**PF3D7_1437000, N-acetyltransferase, GNAT family, putative, Plasmodium falciparum [Q8IL96]**

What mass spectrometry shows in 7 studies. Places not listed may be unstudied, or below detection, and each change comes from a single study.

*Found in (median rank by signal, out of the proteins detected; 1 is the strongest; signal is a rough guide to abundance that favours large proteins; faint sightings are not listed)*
gametocytes | rank 390 of 4300 (1 study)
cultured cells (Plasmodium falciparum with Homo sapiens) | rank 390 of 2500 (1 study)
stage V gametocytes | rank 570 of 2300 (1 study)
cultured cells | rank 910 of 3800 (2 studies, 780 to 1000)
asexual blood stage (Plasmodium falciparum with Homo sapiens) | rank 1300 of 5900 (1 study)

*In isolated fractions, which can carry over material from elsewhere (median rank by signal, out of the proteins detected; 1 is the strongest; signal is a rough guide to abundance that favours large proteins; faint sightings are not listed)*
gametocytes, 35-45% sucrose fraction | rank 500 of 1700 (1 study)

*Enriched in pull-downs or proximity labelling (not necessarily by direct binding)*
streptavidin pull-downs from Plasmodium falciparum 3D7 blood-stage parasites expressing 2xFKBP-PfVAP and FRB-miniTurbo; rapalog-induced miniTurbo recruitment to PfVAP vs no rapalog: 3.5-fold (n=3)